ATP2B2 (Plasma membrane calcium-transporting ATPase 2), Homo sapiens [Q01814]

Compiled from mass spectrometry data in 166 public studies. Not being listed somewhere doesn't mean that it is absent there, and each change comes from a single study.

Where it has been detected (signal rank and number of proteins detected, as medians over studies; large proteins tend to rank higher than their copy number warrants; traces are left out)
prefrontal cortex; #100 of 5000 (2 studies, 23 to 180)
cerebellum; #120 of 3700 (5 studies, 80 to 310)
cerebral cortex; #180 of 5500 (5 studies, 120 to 400)
cerebellar cortex; #100 of 1500 (1 study)
occipital cortex; #230 of 3800 (1 study)
Purkinje cells; #240 of 3400 (1 study)
brain parenchyma; #110 of 570 (1 study)
parietal cortex; #290 of 3700 (1 study)
temporal cortex; #350 of 4800 (2 studies, 290 to 400)
frontal cortex; #310 of 3500 (6 studies, 140 to 660)
temporal lobe; #360 of 3800 (1 study)
substantia nigra; #370 of 3200 (4 studies, 110 to 530)
dorsolateral prefrontal cortex; #360 of 2800 (1 study)
hippocampus; #520 of 4100 (4 studies, 440 to 1700)
fibroblasts (Homo sapiens with Human betaherpesvirus 5); #670 of 6900 (1 study)
brain; #580 of 4700 (5 studies, 280 to 800)
brain capillary; #180 of 390 (1 study)
meninges; #470 of 2400 (1 study)
motor cortex; #550 of 3000 (1 study)
fibroblasts; #760 of 5700 (2 studies, 420 to 1100)
retina; #650 of 4100 (2 studies, 590 to 710)
brainstem; #680 of 4000 (1 study)
iPSC-derived cortical neurons; #740 of 4600 (1 study)
sensorimotor cortex; #700 of 3200 (1 study)
medulla oblongata; #740 of 2900 (1 study)
olfactory bulb; #800 of 3300 (1 study)
white matter; #640 of 2000 (6 studies, 79 to 1300)
middle temporal gyrus; #830 of 3200 (1 study)
Huh7 cells (Homo sapiens with SARS coronavirus); #1300 of 6500 (1 study)
tumor interstitial fluid; #740 of 2200 (1 study)
hippocampal graft (Homo sapiens with Mus musculus); #1400 of 7600 (1 study)
high-grade glioma; #950 of 3500 (2 studies, 360 to 1500)
induced neurons; #1600 of 8000 (2 studies, 1100 to 2000)
spinal cord; #520 of 820 (1 study)
Huh7 cells (Homo sapiens with Severe acute respiratory syndrome coronavirus 2); #1600 of 7600 (1 study)
retinal pigment epithelium; #1500 of 7100 (1 study)
dentate gyrus; #1300 of 4900 (1 study)
seminal vesicle; #820 of 1800 (1 study)
HFFF-TERT fibroblasts (Homo sapiens with human cytomegalovirus); #1500 of 5800 (1 study)
cerebrospinal fluid; #620 of 1000 (1 study)
CA1 region of hippocampus; #1400 of 5300 (1 study)
Huh7 cells (Homo sapiens with MERS coronavirus); #1800 of 6900 (1 study)
amygdala; #900 of 1700 (1 study)
anterior lens capsule; #1600 of 5500 (1 study)
glioblastoma; #1400 of 3800 (2 studies, 590 to 2100)
entorhinal cortex; #1600 of 4800 (1 study)
premotor cortex; #1400 of 3700 (1 study)
anus; #1200 of 2600 (1 study)
brain organoids (Homo sapiens with Oropouche virus); #1700 of 5200 (1 study)
ovarian tumor; #2200 of 8900 (1 study)
iPSC-derived retinal pigment epithelium; #2100 of 7600 (1 study)
adrenal gland; #1500 of 3600 (1 study)
SEM cells; #2300 of 8100 (1 study)
mature monocyte-derived dendritic cells (Homo sapiens with human herpesvirus 1); #1600 of 3800 (1 study)
mature monocyte-derived dendritic cells; #1600 of 3800 (1 study)
glioblastoma tumor; #1500 of 3100 (1 study)
KM12 cells; #2200 of 6700 (1 study)
soleus muscle; #1600 of 3600 (1 study)
dermal fibroblasts; #2200 of 5800 (2 studies, 1100 to 3200)
muscle-tendon tissue; #1600 of 3000 (1 study)
COR-L24 cells; #2700 of 8500 (1 study)
prostate; #1500 of 2500 (1 study)
epidermal keratinocytes; #1700 of 3400 (2 studies, 1600 to 1900)
293T cells (Homo sapiens with Severe acute respiratory syndrome coronavirus 2); #2700 of 7600 (1 study)
endometrium; #2000 of 4000 (1 study)
WaGa cells (Homo sapiens with Merkel cell polyomavirus); #2000 of 4000 (1 study)
placenta; #1600 of 2500 (1 study)
hCMEC/D3 cells; #1800 of 3200 (1 study)
293T cells; #2800 of 7600 (1 study)
monocyte-derived mature dendritic cells (Homo sapiens with Human alphaherpesvirus 1); #2000 of 3900 (1 study)
bile duct; #2300 of 4600 (1 study)
NB1 cells; #3000 of 8300 (2 studies, 1300 to 4800)
monocyte-derived mature dendritic cells; #2100 of 3900 (1 study)
liver metastasis; #2800 of 7000 (1 study)
cortical organoids; #2400 of 4900 (3 studies, 750 to 2600)
Huh7 cells; #3100 of 8200 (5 studies, 1500 to 5400)
HepG2 cells; #3000 of 7300 (3 studies, 2400 to 5200)
skeletal muscle; #1900 of 3000 (3 studies, 1300 to 2600)
KCNR cells; #3300 of 8700 (1 study)
pheochromocytoma cells; #2100 of 3600 (1 study)
MKL-1 cells (Homo sapiens with Merkel cell polyomavirus); #2300 of 3900 (1 study)
IMR-32 cells; #2100 of 3200 (1 study)
choroid plexus organoids; #2900 of 6300 (1 study)
NCI-H1975 cells; #3600 of 7900 (1 study)
medulloblastoma; #3500 of 7700 (2 studies, 2900 to 4200)
pancreatic stroma; #3000 of 5300 (1 study)
Mast97 cells; #3800 of 8700 (1 study)
exocrine pancreas parenchyma; #3200 of 5900 (1 study)
PeTa cells; #2600 of 3700 (1 study)
prostate cancer cells; #4300 of 9600 (1 study)
giant cell tumor of bone cells; #3700 of 7000 (1 study)
MCF7 cells; #3400 of 5900 (3 studies, 1300 to 4400)
MAST109 cells; #4200 of 8700 (1 study)
LPS141 cells; #4100 of 8200 (1 study)
telencephalic organoids; #3500 of 5900 (1 study)
liver; #3400 of 5300 (5 studies, 2700 to 3600)
Merkel cell carcinoma xenograft tumor (Homo sapiens with Mus musculus); #4800 of 11000 (1 study)
pancreatic neuroendocrine neoplasm; #3900 of 7000 (1 study)
medulloblastoma tumor; #4300 of 8300 (1 study)
cerebral organoids; #4000 of 7200 (4 studies, 1600 to 5200)
DLD-1 cells; #4200 of 7800 (2 studies, 2900 to 5600)
SK-MEL-2 cells; #4400 of 8000 (1 study)
induced pluripotent stem cells; #4200 of 7100 (2 studies, 3500 to 4900)
iPSC-derived neural cells; #4600 of 8300 (1 study)
differentiated neural progenitor cells; #3900 of 5900 (1 study)
NCI-H2030 cells; #4600 of 7900 (1 study)
PC-3 cells; #5000 of 9000 (1 study)
VL-17A cells; #4100 of 6100 (1 study)
HAP1 cells; #4400 of 7100 (1 study)
colorectal tumor; #5300 of 10000 (1 study)
A549-ACE2 cells (Homo sapiens with Severe acute respiratory syndrome coronavirus 2); #4200 of 6300 (1 study)
bone marrow mesenchymal stem cells; #4500 of 7100 (1 study)
A549-ACE2 cells; #4300 of 6300 (1 study)
HCT116 cells; #4900 of 7700 (2 studies, 4300 to 5400)
TT cells; #5000 of 8100 (1 study)
iPSC-derived cardiomyocytes; #5900 of 11000 (1 study)
BLM cells; #5000 of 7700 (1 study)
LNCaP cells; #5700 of 8800 (1 study)
NCI-H660 cells; #6500 of 9500 (1 study)
MDA-MB-468 cells; #7500 of 11000 (1 study)

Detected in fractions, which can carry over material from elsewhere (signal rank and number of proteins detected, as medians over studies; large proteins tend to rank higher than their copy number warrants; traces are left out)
cerebral cortex, synaptoneurosomes; #39 of 5400 (1 study)
white matter, extracellular vesicles; #34 of 3500 (1 study)
prefrontal cortex, large extracellular vesicles; #26 of 1100 (1 study)
prefrontal cortex, small extracellular vesicles; #43 of 510 (1 study)
angular gyrus, sarkosyl-insoluble fraction; #210 of 7500 (1 study)
middle frontal gyrus, membranes; #110 of 1700 (1 study)
brain, extracellular vesicles; #140 of 2400 (2 studies, 130 to 150)
angular gyrus, Sarkosyl-soluble fraction; #220 of 4000 (1 study)
caudate nucleus, extracellular vesicles; #100 of 840 (1 study)
retinal pigment epithelium, mitochondria-enriched fraction; #240 of 4100 (1 study)
prefrontal cortex, extracellular vesicles; #120 of 820 (1 study)
brain white matter, myelin; #360 of 4600 (1 study)
hippocampus, extracellular vesicles; #160 of 870 (1 study)
cerebral cortex, synaptosomes; #160 of 840 (1 study)
frontal cortex, extracellular matrix; #170 of 900 (1 study)
spinal cord, synaptoneurosomes; #440 of 5500 (1 study)
frontal cortex, high-speed pellet; #200 of 1100 (1 study)
brain, extracellular matrix; #240 of 1200 (1 study)
parietal cortex, extracellular matrix; #170 of 590 (1 study)
substantia nigra pars compacta, neuromelanin granules; #300 of 1200 (1 study)
brain, sarkosyl-insoluble fraction; #460 of 2500 (1 study)
hippocampus, RIPA buffer extract; #600 of 4200 (1 study)
HepG2 cells, mitochondria; #400 of 1700 (1 study)
hippocampus, lysis buffer extract; #690 of 4300 (1 study)
retina, RIPA buffer extract; #720 of 4600 (1 study)
frontal cortex, sarkosyl-insoluble fraction; #540 of 2100 (1 study)
Huh7 cells, cytoplasm; #990 of 5700 (1 study)
cerebral cortex, microvessels; #1100 of 6100 (1 study)
virions (Zaire ebolavirus with Homo sapiens); #880 of 3300 (1 study)
glioblastoma cells, mitochondria-associated membranes; #1500 of 7500 (1 study)
NBL-S cells, plasma membrane; #1200 of 4800 (1 study)
neuroblastoma xenograft, plasma membrane; #1200 of 4000 (1 study)

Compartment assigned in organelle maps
plasma membrane; iNeurons, A549 cells

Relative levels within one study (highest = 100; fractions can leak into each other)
MCF7 cells 100, MDA-MB-157 cells 99, HCC38 cells 79, HCC1143 cells 72, down to BT-20 cells 39
COR-L24 cells 100, TT cells 27
NCI-H1975 cells 100, LPS141 cells 78, MCF7 cells 64, SK-MEL-2 cells 64, down to SK-MEL-147 cells 35
fractions of neural stem cells: nucleus 100, whole 52, cytosol 38

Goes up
day 70 vs day 0 of differentiation [human cerebral organoids derived from stem cells]: 2.3x (n=4)
day 120 vs day 0 of differentiation [human cerebral organoids derived from stem cells]: 3.8x (n=4)
cortical organoids (IDMA medium) vs undifferentiated iPSCs [10-week cortical organoids differentiated from human induced pluripotent stem cells vs human induced pluripotent stem cells (UCLiOO017-A-1 line)]: quantified only in IDMA organoid (n=3)
cortical organoids (BrainPhys medium) vs undifferentiated iPSCs [10-week cortical organoids differentiated from human induced pluripotent stem cells vs human induced pluripotent stem cells (UCLiOO017-A-1 line)]: quantified only in BrainPhys organoid (n=3)
neoplastic parenchyma vs histologically healthy acinar parenchyma [microdissected parenchymal regions of pancreas from pancreatic ductal adenocarcinoma patients]: 3.8x (n=9)
Ngn2-induced neurons (18 days) vs hiPSCs [human hiPSC-derived Ngn2-induced neurons vs human hiPSCs]: 9.3x (n=2)
day 2 vs day 0 of neuronal differentiation [H9 human embryonic stem cells differentiating into induced neurons by NGN2 induction]: 1.4x (n=2)
day 4 vs day 0 of neuronal differentiation [H9 human embryonic stem cells differentiating into induced neurons by NGN2 induction]: 1.8x (n=2)
day 6 vs day 0 of neuronal differentiation [H9 human embryonic stem cells differentiating into induced neurons by NGN2 induction]: 1.8x (n=2)
day 8 vs day 0 of neuronal differentiation [H9 human embryonic stem cells differentiating into induced neurons by NGN2 induction]: 1.9x (n=2); this study has 2 more such comparisons
day 15 vs day 9 of differentiation [human iPSC-derived NGN2-induced glial-free excitatory neurons (igNeurons) differentiated from iPSCs]: 2.2x (n=3)
day 40 neurons vs undifferentiated iPSCs [human iPSC-derived NGN2-induced glial-free excitatory neurons (igNeurons) differentiated from iPSCs]: quantified only in Day 40 (n=3)
day 7 of neuronal induction vs undifferentiated iPSCs [human iPSC-derived cells carrying doxycycline-inducible NGN2, cultured feeder-free]: quantified only in Day 7 neurons (n=3)
day 14 of neuronal induction vs undifferentiated iPSCs [human iPSC-derived cells carrying doxycycline-inducible NGN2, cultured feeder-free]: quantified only in Day 14 neurons (n=3)
day 7 of neuronal differentiation vs undifferentiated iPSCs [human KOLF2.1J iPSCs differentiated into neurons in culture]: quantified only in day 7 (n=5)
day 10 of neuronal differentiation vs undifferentiated iPSCs [human KOLF2.1J iPSCs differentiated into neurons in culture]: quantified only in day 10 (n=5)
day 14 of neuronal differentiation vs undifferentiated iPSCs [human KOLF2.1J iPSCs differentiated into neurons in culture]: quantified only in day 14 (n=5)
day 21 of neuronal differentiation vs undifferentiated iPSCs [human KOLF2.1J iPSCs differentiated into neurons in culture]: quantified only in day 21 (n=5)
day 28 of neuronal differentiation vs undifferentiated iPSCs [human KOLF2.1J iPSCs differentiated into neurons in culture]: quantified only in day 28 (n=5)
day 5 vs day 0 of doxycycline-induced NGN3 differentiation [human NGN3-inducible iPSC-derived neurons (NGN3m line) differentiated in culture]: quantified only in Day 5 (n=3)
day 5 vs day 3 of doxycycline-induced NGN3 differentiation [human NGN3-inducible iPSC-derived neurons (NGN3m line) differentiated in culture]: 3.8x (n=3)
hepatocellular carcinoma tumor vs adjacent non-tumor tissue [liver tissue from patients with hepatocellular carcinoma]: 2.2x (n=124)
hepatocellular carcinoma tumor vs matched adjacent non-tumor tissue [liver tissue of hepatocellular carcinoma patients]: 4.1x (n=8)
ALKAL2 with lorlatinib vs ALKAL2 alone, 24 h [human NB1 neuroblastoma cells]: 1.4x (n=2)
day 3 vs day 0 of neuronal induction, 2D culture [human ReNcell neural stem cells differentiated into neurons]: 3.5x (n=2)
day 8 vs day 0 of neuronal induction, 2D culture [human ReNcell neural stem cells differentiated into neurons]: 4.4x (n=2)
day 18 vs day 0 of neuronal induction, 2D culture [human ReNcell neural stem cells differentiated into neurons]: 4.9x (n=2)
day 3 vs day 0 of neuronal induction, 3D culture [human ReNcell neural stem cells differentiated into neurons]: 2.1x (n=2); this study has 2 more such comparisons
10 µM TBBPA vs DMSO (8 days) [in vitro differentiated human SGBS adipocytes]: 1.7x (n=4)
day 60 vs day 40 [intact dorsal forebrain-enriched telencephalic organoids grown from human H9 embryonic stem cells]: 1.3x (n=3)
DON vs untreated [human U1 promonocytic cells latently infected with HIV-1]: 1.8x (n=3)
DON plus prostratin vs untreated [human U1 promonocytic cells latently infected with HIV-1]: 4.6x (n=3)
TA shRNA knockdown vs no knockdown, both with doxycycline for 9 days [human WaGa Merkel cell carcinoma cells]: 4.9x (n=3)
TA shRNA knockdown vs wild type (10 days) [human WaGa Merkel cell carcinoma cells]: 2.6x (n=3)

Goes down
prototypic OROV BeAn infection vs mock [brain organoids derived from human induced pluripotent stem cells]: 2.4x (n=3)
triple-negative breast tumor vs matched adjacent non-tumor tissue [surgically resected breast tissue from patients with triple-negative breast cancer]: 2.4x (n=9)
ATG12 knockout vs wild type [human H9 embryonic stem cell-derived induced neurons at day 20 of differentiation]: 1.4x (n=4)
ALKAL2 (24 h) vs untreated [human NB1 neuroblastoma cells]: 1.4x (n=2)
ONECUT2 induction with doxycycline vs uninduced [human NCI-H510 small cell lung cancer cells with doxycycline-inducible ONECUT2]: 2.4x (n=4)
12 h after enzymatic dissociation vs undissociated monolayer [human induced pluripotent stem cell-derived retinal pigment epithelium monolayers]: 1.7x (n=3)
48 h after enzymatic dissociation vs undissociated monolayer [human induced pluripotent stem cell-derived retinal pigment epithelium monolayers]: 2.8x (n=3)
prostratin vs untreated [human U937 promonocytic cells]: 1.5x (n=3)
DON plus prostratin vs untreated [human U937 promonocytic cells]: 1.6x (n=3)

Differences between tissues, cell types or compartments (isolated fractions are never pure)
density fraction 4 (endo-lysosomal-enriched EVs) vs fraction 1 (plasma membrane-enriched EVs) [extracellular vesicles isolated by density gradient from postmortem brain tissue of individuals with Alzheimer's disease]: 1.6x lower (n=8)
density fraction 8 vs fraction 1 [extracellular vesicles isolated by density gradient from postmortem brain tissue of individuals with Alzheimer's disease]: 2.3x lower (n=5)
milk fat globule membrane fraction vs intact milk fat globules [washed milk fat globules from human breast milk]: 2.2x higher (n=12)
isolated cerebral vessels vs bulk cortical tissue [cortical brain tissue of healthy adult humans]: 5.4x lower (n=4)
blood vessels vs alveoli [laser-microdissected formalin-fixed paraffin-embedded lung sections from people with idiopathic pulmonary fibrosis]: 8.2x higher (n=3)
nucleus vs whole cell input [human neural stem cells]: 1.9x higher (n=4)
nucleus vs cytosol [human neural stem cells]: 2.4x higher (n=4)
spinal cord vs cerebral cortex [formalin-fixed paraffin-embedded mid-gestation human fetal brain tissue (14-16 gestational weeks)]: 3.6x higher (n=6)
white matter vs cortex in control brain [laser-microdissected formalin-fixed post-mortem human brain tissue]: 3.1x lower (n=3)

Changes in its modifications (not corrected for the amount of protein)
S1150 phosphorylation (Q01814): HBSS starvation (1 h) vs fed DMEM [human A549 cells]: 1.7x higher (n=6)